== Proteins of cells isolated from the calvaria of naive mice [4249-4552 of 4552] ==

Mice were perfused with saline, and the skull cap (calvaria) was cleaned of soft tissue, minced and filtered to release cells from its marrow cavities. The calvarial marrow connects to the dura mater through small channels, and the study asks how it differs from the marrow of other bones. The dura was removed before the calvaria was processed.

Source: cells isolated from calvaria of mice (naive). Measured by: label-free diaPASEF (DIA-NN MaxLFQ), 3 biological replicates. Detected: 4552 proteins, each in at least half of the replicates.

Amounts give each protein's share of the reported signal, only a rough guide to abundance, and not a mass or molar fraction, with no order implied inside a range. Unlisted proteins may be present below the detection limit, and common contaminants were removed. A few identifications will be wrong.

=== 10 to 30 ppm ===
Lysosomal cobalamin transporter ABCD4 (Abcd4) [O89016]; BRISC complex subunit Abraxas 2 (Abraxas2) [Q3TCJ1]; Acyl-CoA dehydrogenase family member 11 (Acad11) [Q80XL6]; Arf-GAP with Rho-GAP domain, ANK repeat and PH domain-containing protein 3 (Arap3) [Q8R5G7]; Arfaptin-1 (Arfip1) [G5E8V9]; BAG family molecular chaperone regulator 5 (Bag5) [Q8CI32]; Bromodomain and PHD finger-containing protein 3 (Brpf3) [B2KF05]; Bone marrow stromal antigen 2 (Bst2) [Q8R2Q8]; Butyrophilin-like protein 10 (Btnl10) [Q9JK39]; Cell division control protein 45 homolog (Cdc45) [Q9Z1X9]; Parafibromin (Cdc73) [Q8JZM7]; Centromere protein K (Cenpk) [Q9ESN5]; Chromosome alignment-maintaining phosphoprotein 1 (Champ1) [Q8K327]; Polyribonucleotide 5'-hydroxyl-kinase Clp1 (Clp1) [Q99LI9]; C-Maf-inducing protein (Cmip) [Q9D486]; Collagen alpha-2(V) chain (Col5a2) [Q3U962].
Atypical kinase COQ8B, mitochondrial (Coq8b) [Q566J8]; Cytochrome c oxidase assembly protein COX20, mitochondrial (Cox20) [Q9D7J4]; Cytokine receptor-like factor 2 (Crlf2) [Q8CII9]; Casein kinase I isoform gamma-2 (Csnk1g2/Csnk1g3) [Q8BVP5]; NADH-cytochrome b5 reductase 1 (Cyb5r1) [Q9DB73]; Probable ATP-dependent RNA helicase DDX56 (Ddx56) [Q9D0R4]; RNA helicase (Dhx38) [Q80X98]; Dynein axonemal assembly factor 5 (Dnaaf5) [B9EJR8]; Dual specificity protein phosphatase 3 (Dusp3) [Q9D7X3]; Ethylmalonyl-CoA decarboxylase (Echdc1) [Q9D9V3]; Alpha-endosulfine (Ensa) [P60840]; Ectonucleoside triphosphate diphosphohydrolase 5 (Entpd5) [Q9WUZ9]; Ferredoxin-2, mitochondrial (Fdx2) [Q9CPW2]; Growth arrest-specific protein 7 (Gas7) [Q60780]; Gem (Nuclear organelle) associated protein 4 (Gemin4) [Q6P6L6]; Golgi phosphoprotein 3 (Golph3) [Q9CRA5].
Glutathione S-transferase theta-3 (Gstt3) [Q99L20]; HEAT repeat-containing protein 5B (Heatr5b) [Q8C547]; 3'-5' exoribonuclease HELZ2 (Helz2) [E9QAM5]; Heat shock factor-binding protein 1 (Hsbp1) [Q9CQZ1]; Inverted formin-2 (Inf2) [Q0GNC1]; Interferon regulatory factor 2-binding protein 1 (Irf2bp1) [Q8R3Y8]; Isochorismatase domain-containing protein 2A (Isoc2a) [P85094]; Kelch repeat and BTB (POZ) domain-containing 7 (Kbtbd7) [G5E8C2]; Inner nuclear membrane protein Man1 (Lemd3) [Q9WU40]; Dual specificity mitogen-activated protein kinase kinase 2 (Map2k2) [Q63932]; E3 ubiquitin-protein ligase MARCHF5 (Marchf5) [Q3KNM2]; S-adenosylmethionine synthase isoform type-1 (Mat1a) [Q91X83]; Mitofusin-1 (Mfn1) [Q811U4]; MICAL-like protein 2 (Micall2) [Q3TN34]; E3 ubiquitin-protein ligase makorin-1 (Mkrn1) [Q9QXP6]; Small ribosomal subunit protein mS35 (Mrps35) [Q8BJZ4].
Cytochrome c oxidase subunit 1 (Mtco1) [P00397]; Nicotinate phosphoribosyltransferase (Naprt) [Q8CC86]; NFATC2-interacting protein (Nfatc2ip) [O09130]; Nuclear factor NF-kappa-B p100 subunit (Nfkb2) [Q9WTK5]; Nucleolar complex protein 2 homolog (Noc2l) [Q9WV70]; Non-structural maintenance of chromosomes element 3 homolog (Nsmce3) [Q9CPR8]; 5'-nucleotidase domain-containing protein 1 (Nt5dc1) [Q8C5P5]; Phosphatidylinositol N-acetylglucosaminyltransferase subunit Q (Pigq) [Q9QYT7]; Pogo transposable element with ZNF domain (Pogz) [Q8BZH4]; Putative peptidyl-tRNA hydrolase PTRHD1 (Ptrhd1) [D3Z4S3]; Transmembrane protein C16orf54 homolog (Q8C708); Geranylgeranyl transferase type-2 subunit alpha (Rabggta) [Q9JHK4]; RNA-binding protein 26 (Rbm26) [Q6NZN0]; RNA-binding protein 5 (Rbm5) [Q91YE7]; RNA 3'-terminal phosphate cyclase-like protein (Rcl1) [Q9JJT0]; mRNA-capping enzyme (Rngtt) [O55236].
Ras-related protein R-Ras2 (Rras2) [P62071]; Ribosomal RNA processing protein 1 homolog A (Rrp1) [P56183]; SAGA-associated factor 29 (Sgf29) [Q9DA08]; NAD-dependent protein deacetylase sirtuin-1 (Sirt1) [Q923E4]; Ferroportin (Slc40a1) [Q9JHI9]; Protein-lysine N-trimethyltransferase SMYD5 (Smyd5) [Q3TYX3]; Sphingosine kinase 2 (Sphk2) [Q9JIA7]; Protein SSXT (Ss18) [Q62280]; Syntaxin-16 (Stx16) [Q8BVI5]; Small ubiquitin-related modifier 2 (Sumo2) [P61957]; ATP-dependent RNA helicase SUPV3L1, mitochondrial (Supv3l1) [Q80YD1]; Transcription initiation factor TFIID subunit 6 (Taf6) [Q62311]; Threonine--tRNA ligase 2, cytoplasmic (Tars3) [Q8BLY2]; Triokinase/FMN cyclase (Tkfc) [Q8VC30]; Transketolase-like protein 2 (Tktl2) [Q9D4D4]; Transmembrane protein 40 (Tmem40) [Q4FJU9].
TATA element modulatory factor (Tmf1) [B9EKI3]; TNFAIP3-interacting protein 1 (Tnip1) [Q9WUU8]; Target of EGR1 protein 1 (Toe1) [Q9D2E2]; Tetratricopeptide repeat protein 9C (Ttc9c) [Q810A3]; U3 small nucleolar RNA-associated protein 15 homolog (Utp15) [Q8C7V3]; Vacuolar ATPase assembly protein VMA22 (Vma22) [Q8VE99]; Vacuolar protein sorting-associated protein 28 homolog (Vps28) [Q9D1C8]; Serine/threonine-protein kinase VRK2 (Vrk2) [Q8BN21]; Protein YIPF3 (Yipf3) [Q3UDR8]; Zinc finger protein 22 (Znf22) [Q9ERU3]; DBIRD complex subunit ZNF326 (Znf326) [O88291]; E3 ubiquitin-protein ligase ZNRF2 (Znrf2) [Q71FD5].

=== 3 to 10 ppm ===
RIKEN cDNA A630001G21 gene (A630001G21Rik) [Q3UTB2]; Acyl-CoA dehydrogenase family member 10 (Acad10) [Q8K370]; Acyl-CoA-binding domain-containing protein 5 (Acbd5) [Q5XG73]; Allograft inflammatory factor 1 (Aif1) [O70200]; Ferroptosis suppressor protein 1 (Aifm2) [Q8BUE4]; A-kinase anchor protein 9 (Akap9) [Q70FJ1]; E3 ubiquitin-protein ligase AMFR (Amfr) [Q9R049]; Ankyrin repeat and LEM domain-containing protein 2 (Ankle2) [Q6P1H6]; Apolipoprotein A-II (Apoa2) [P09813]; Rho GTPase-activating protein 31 (Arhgap31) [A6X8Z5]; Branched-chain alpha-ketoacid dehydrogenase kinase (Bckdk) [O55028].
BET1 homolog (Bet1) [O35623]; B-cell linker protein (Blnk) [Q9QUN3]; Bone morphogenetic protein 1 (Bmp1) [P98063]; Integrator complex assembly factor BRAT1 (Brat1) [Q8C3R1]; Peregrin (Brpf1) [B2RRD7]; Mitotic checkpoint serine/threonine-protein kinase BUB1 beta (Bub1b) [Q9Z1S0]; Carnosine N-methyltransferase (Carnmt1) [Q80UY1]; Coiled-coil domain-containing protein 167 (Ccdc167) [Q9D162]; Coiled-coil domain-containing protein 190 (Ccdc190) [Q3URK1]; Coiled-coil domain-containing protein 86 (Ccdc86) [Q9JJ89]; C-C motif chemokine 6 (Ccl6) [P27784].
G2/mitotic-specific cyclin-B1 (Ccnb1) [P24860]; CMRF35-like molecule 8 (Cd300a) [Q6SJQ0]; CMRF35-like molecule 1 (Cd300lf) [Q6SJQ7]; Translation initiation factor eIF2 assembly protein (Cdc123) [Q8CII2]; CCAAT/enhancer-binding protein zeta (Cebpz) [P53569]; Centrosomal protein of 120 kDa (Cep120) [Q7TSG1]; Centrosomal protein of 72 kDa (Cep72) [Q9D3R3]; Inhibitor of nuclear factor kappa-B kinase subunit alpha (Chuk) [Q60680]; Metal transporter CNNM3 (Cnnm3) [Q32NY4]; Cleavage and polyadenylation specificity factor subunit 4 (Cpsf4) [Q8BQZ5]; Macrophage colony-stimulating factor 1 (Csf1) [P07141].
Macrophage colony-stimulating factor 1 receptor (Csf1r) [P09581]; Cystatin-F (Cst7) [O89098]; Homeobox protein cut-like 1 (Cux1) [P53564]; CWF19-like protein 2 (Cwf19l2) [Q8BG79]; Stromal cell-derived factor 1 (Cxcl12) [P40224]; C-X-C chemokine receptor type 2 (Cxcr2) [P35343]; Cytohesin-1 (Cyth1) [Q9QX11]; DDB1- and CUL4-associated factor 1 (Dcaf1) [Q80TR8]; L-xylulose reductase (Dcxr) [Q91X52]; DENN domain-containing protein 4C (Dennd4c) [A6H8H2]; Microprocessor complex subunit DGCR8 (Dgcr8) [Q9EQM6].
Dolichyldiphosphatase 1 (Dolpp1) [Q9JMF7]; Dynein light chain Tctex-type 1 (Dynlt1) [P51807]; Eukaryotic translation initiation factor 4E-binding protein 2 (Eif4ebp2) [P70445]; Very long chain fatty acid elongase 1 (Elovl1) [Q9JLJ5]; Ribosomal RNA small subunit methyltransferase NEP1 (Emg1) [O35130]; Protein enabled homolog (Enah) [Q03173]; Cytosolic endo-beta-N-acetylglucosaminidase (Engase) [Q8BX80]; Glycerophosphocholine cholinephosphodiesterase ENPP6 (Enpp6) [Q8BGN3]; Exosome complex exonuclease RRP42 (Exosc7) [Q9D0M0]; Histone-lysine N-methyltransferase EZH2 (Ezh2) [Q61188]; Acyl-CoA 6-desaturase (Fads2) [Q9Z0R9].
Oxaloacetate tautomerase Fahd2a, mitochondrial (Fahd2a) [Q3TC72]; Protein FAM177A1 (Fam177a1) [Q8BR63]; Protein FAM76B (Fam76b) [Q80XP8]; F-box only protein 6 (Fbxo6) [Q9QZN4]; GA-binding protein subunit beta-2 (Gabpb2) [P81069]; Large ribosomal subunit protein mL64 (Gadd45gip1) [Q9CR59]; Intron Large complex component GCFC2 (Gcfc2) [Q8BKT3]; GDP-D-glucose phosphorylase 1 (Gdpgp1) [Q3TLS3]; Geranylgeranyl pyrophosphate synthase (Ggps1) [Q9WTN0]; GTPase, IMAP family member 7 (Gimap7) [Q8R379]; Glycosyltransferase 8 domain-containing protein 1 (Glt8d1) [Q6NSU3].
Glucocorticoid modulatory element-binding protein 2 (Gmeb2) [P58929]; Glucosamine 6-phosphate N-acetyltransferase (Gnpnat1) [Q9JK38]; Protein GPR108 (Gpr108) [Q91WD0]; Protein C10 (Grcc10) [O35127]; G protein-coupled receptor kinase 6 (Grk6) [O70293]; General transcription factor IIE subunit 2 (Gtf2e2) [Q9D902]; General transcription factor IIIC, polypeptide 3 (Gtf3c3) [Q3TMP1]; Glucoside xylosyltransferase 2 (Gxylt2) [Q810K9]; E3 ubiquitin-protein ligase HACE1 (Hace1) [Q3U0D9]; HBS1-like protein (Hbs1l) [Q69ZS7]; HEAT repeat-containing protein 6 (Heatr6) [Q6P1G0].
Huntingtin-interacting protein 1 (Hip1) [Q8VD75]; Antiviral innate immune response effector IFIT1 (Ifit1) [Q64282]; Immunoglobulin heavy constant delta (Ighd) [A0A0A6YW14]; Inhibitor of nuclear factor kappa-B kinase-interacting protein (Ikbip) [Q9DBZ1]; Interleukin-1 receptor type 2 (Il1r2) [P27931]; Interleukin-1 receptor antagonist protein (Il1rn) [P25085]; 2-hydroxyacyl-CoA lyase 2 (Ilvbl) [Q8BU33]; Integrator complex subunit 14 (Ints14) [Q8R3P6]; T-cell immunomodulatory protein (Itfg1) [Q99KW9]; Inositol 1,4,5-trisphosphate-gated calcium channel ITPR2 (Itpr2) [Q9Z329]; ER lumen protein-retaining receptor 2 (Kdelr2) [Q9CQM2].
Protein KHNYN (Khnyn) [Q80U38]; Mast/stem cell growth factor receptor Kit (Kit) [P05532]; Histone-lysine N-methyltransferase KMT5C (Kmt5c) [Q6Q783]; L-2-hydroxyglutarate dehydrogenase, mitochondrial (L2hgdh) [Q91YP0]; Low density lipoprotein receptor adapter protein 1 (Ldlrap1) [Q8C142]; Leucine-rich melanocyte differentiation-associated protein (Lrmda) [Q9D9B4]; Lysozyme C-1 (Lyz1) [P17897]; Mitogen-activated protein kinase kinase kinase 7 (Map3k7) [Q62073]; Multiple coagulation factor deficiency protein 2 homolog (Mcfd2) [Q8K5B2]; Mediator of RNA polymerase II transcription subunit 14 (Med14) [A2ABV5]; Mediator of RNA polymerase II transcription subunit 24 (Med24) [Q99K74].
RNA N(6)-adenosine-methyltransferase METTL16 (Mettl16) [Q9CQG2]; E3 ubiquitin-protein ligase MIB1 (Mib1) [Q80SY4]; Ubiquitin carboxyl-terminal hydrolase MINDY-1 (Mindy1) [Q76LS9]; Multiple inositol polyphosphate phosphatase 1 (Minpp1) [Q9Z2L6]; Mannose-6-phosphate isomerase (Mpi) [Q924M7]; Metallophosphoesterase 1 (Mppe1) [Q80XL7]; MORF4 family-associated protein 1 (Mrfap1) [Q9CQL7]; Large ribosomal subunit protein bL19m (Mrpl19) [Q9D338]; Large ribosomal subunit protein mL49 (Mrpl49) [Q9CQ40]; Large ribosomal subunit protein mL55 (Mrpl55) [Q9CZ83]; NADH-ubiquinone oxidoreductase chain 2 (mt-Nd2) [P03893].
Mitochondrial fission regulator 1-like (Mtfr1l) [Q9CWE0]; N-alpha-acetyltransferase 35, NatC auxiliary subunit (Naa35) [Q6PHQ8]; Nucleus accumbens-associated protein 1 (Nacc1) [Q7TSZ8]; Protein NATD1 (Natd1) [Q9DBW3]; Nucleolar protein 9 (Nop9) [Q8BMC4]; Neurogenic locus notch homolog protein 3 (Notch3) [Q61982]; N-terminal Xaa-Pro-Lys N-methyltransferase 1 (Ntmt1) [Q8R2U4]; Mitochondrial coenzyme A diphosphatase NUDT8 (Nudt8) [Q9CR24]; Origin recognition complex subunit 4 (Orc4) [O88708]; Ubiquitin thioesterase OTUB2 (Otub2) [Q9CQX0]; Ubiquitin thioesterase otulin (Otulin) [Q3UCV8].
Phosphofurin acidic cluster sorting protein 2 (Pacs2) [Q3V3Q7]; PAN2-PAN3 deadenylation complex catalytic subunit Pan2 (Pan2) [Q8BGF7]; 4'-phosphopantetheine phosphatase (Pank4) [Q80YV4]; Bifunctional 3'-phosphoadenosine 5'-phosphosulfate synthase 1 (Papss1) [Q60967]; PCI domain-containing protein 2 (Pcid2) [Q8BFV2]; Phosphatidylcholine transfer protein (Pctp) [P53808]; [Pyruvate dehydrogenase [acetyl-transferring]]-phosphatase 1, mitochondrial (Pdp1) [Q3UV70]; Platelet endothelial cell adhesion molecule (Pecam1) [Q08481]; Peroxisomal membrane protein 11B (Pex11b) [Q9Z210]; Paired-Ig-like receptor A12 (Pira12) [E9Q1Z6]; RNA-binding protein PNO1 (Pno1) [Q9CPS7].
Purine nucleoside phosphorylase (Pnp2) [Q9D8C9]; Protein O-glucosyltransferase 2 (Poglut2) [Q9JHP7]; Serine/threonine-protein phosphatase 2A 56 kDa regulatory subunit epsilon isoform (Ppp2r5e) [Q61151]; Proline-rich protein 14 (Prr14) [Q7TPN9]; Pentatricopeptide repeat-containing protein 1, mitochondrial (Ptcd1) [Q8C2E4]; Tyrosine-protein phosphatase non-receptor type 18 (Ptpn18) [Q61152]; Tyrosine-protein phosphatase non-receptor type 9 (Ptpn9) [O35239]; UPF0688 protein C1orf174 homolog (Q80WR5); Protein Njmu-R1 (Q9CYI0); Ras-related protein Rab-17 (Rab17) [P35292]; Ral GTPase-activating protein subunit alpha-1 (Ralgapa1) [Q6GYP7].
RAS protein activator like-3 (Rasal3) [Q8C2K5]; Reticulophagy regulator 3 (Retreg3) [Q9CQV4]; Regulator of G-protein signaling 10 (Rgs10) [Q9CQE5]; Telomere-associated protein RIF1 (Rif1) [Q6PR54]; Large ribosomal subunit protein uL30-like 1 (Rpl7l1) [Q9D8M4]; Retinoic acid receptor RXR-beta (Rxrb) [P28704]; SR-related and CTD-associated factor 4 (Scaf4) [Q7TSH6]; Secretogranin-3 (Scg3) [P47867]; Protein-associating with the carboxyl-terminal domain of ezrin (Scyl3) [Q9DBQ7]; Stromal cell-derived factor 2 (Sdf2) [Q9DCT5]; Protein transport protein Sec24A (Sec24a) [Q3U2P1].
Septin-4 (Septin4) [P28661]; Alpha-2-antiplasmin (Serpinf2) [Q61247]; SHC-transforming protein 2 (Shc2) [Q8BMC3]; Sialate O-acetylesterase (Siae) [P70665]; Sialic acid-binding Ig-like lectin 10 (Siglec10) [Q80ZE3]; Acetyl-coenzyme A transporter 1 (Slc33a1) [Q99J27]; Solute carrier family 35 member F6 (Slc35f6) [Q8VE96]; Proton-coupled amino acid transporter 1 (Slc36a1) [Q8K4D3]; Solute carrier family 38 member 10 (Slc38a10) [Q5I012]; Sodium bicarbonate cotransporter 3 (Slc4a7) [Q8BTY2]; Sodium/hydrogen exchanger 6 (Slc9a6) [A1L3P4].
Beta-1-syntrophin (Sntb1) [Q99L88]; Signal peptide peptidase-like 2B (Sppl2b) [Q3TD49]; S1 RNA-binding domain-containing protein 1 (Srbd1) [Q497V5]; Snf2-related CREBBP activator protein (Srcap) [A0A087WQ44]; Signal recognition particle 19 kDa protein (Srp19) [Q9D7A6]; Lactosylceramide alpha-2,3-sialyltransferase (St3gal5) [O88829]; Type 2 lactosamine alpha-2,3-sialyltransferase (St3gal6) [Q8VIB3]; Signal transducing adapter molecule 1 (Stam) [P70297]; Signal transducing adapter molecule 2 (Stam2) [O88811]; STAM-binding protein (Stambp) [Q9CQ26]; START domain-containing protein 10 (Stard10) [Q9JMD3].
Signal transducer and activator of transcription 2 (Stat2) [Q9WVL2]; Synaptonemal complex protein 1 (Sycp1) [Q62209]; TBC1 domain family member 25 (Tbc1d25) [A1A5B6]; Thromboxane-A synthase (Tbxas1) [P36423]; Tyrosyl-DNA phosphodiesterase 1 (Tdp1) [Q8BJ37]; Tubulointerstitial nephritis antigen-like (Tinagl1) [Q99JR5]; Putative divalent cation/proton antiporter TMEM165 (Tmem165) [P52875]; Transmembrane protein 186 (Tmem186) [Q9CR76]; Transmembrane protein with metallophosphoesterase domain (Tmppe) [D3Z286]; Tumor necrosis factor receptor superfamily member 1A (Tnfrsf1a) [P25118]; DNA topoisomerase 2-binding protein 1 (Topbp1) [Q6ZQF0].
Torsin-2A (Tor2a) [Q8R1J9]; EKC/KEOPS complex subunit Tp53rkb (Tp53rkb) [Q99PW4]; Thiopurine S-methyltransferase (Tpmt) [O55060]; Tripartite motif-containing protein 14 (Trim14) [Q8BVW3]; E3 ubiquitin-protein ligase TRIM21 (Trim21) [Q62191]; Transient receptor potential cation channel subfamily V member 2 (Trpv2) [Q9WTR1]; tRNA-splicing endonuclease subunit Sen34 (Tsen34) [Q8BMZ5]; Tetratricopeptide repeat protein 33 (Ttc33) [Q9D6K7]; Ubiquitin-conjugating enzyme E2 J1 (Ube2j1) [Q9JJZ4]; E3 ubiquitin-protein ligase UBR3 (Ubr3) [Q5U430]; U3 small nucleolar RNA-associated protein 18 homolog (Utp18) [Q5SSI6].
Intermembrane lipid transfer protein VPS13B (Vps13b) [Q80TY5]; Vacuolar protein sorting-associated protein 26C (Vps26c) [O35075]; WD repeat-containing protein 11 (Wdr11) [Q8K1X1]; Wolframin (Wfs1) [P56695]; Pre-mRNA-splicing regulator WTAP (Wtap) [Q9ER69]; Y-box-binding protein 1 (Ybx1) [P62960]; Protein YIF1B (Yif1b) [Q9CX30]; Protein YIPF6 (Yipf6) [Q8BR70]; Tyrosine-protein kinase ZAP-70 (Zap70) [P43404]; Protein zer-1 homolog (Zer1) [Q80ZJ6]; E3 ubiquitin-protein ligase ZNF598 (Znf598) [Q80YR4].

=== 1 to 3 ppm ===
Centrosomal protein of 95 kDa (Cep95) [Q8BVV7]; Protein FAM210B, mitochondrial (Fam210b) [Q9D8B6]; Leucine-rich repeat-containing protein 14 (Lrrc14) [Q8VC16].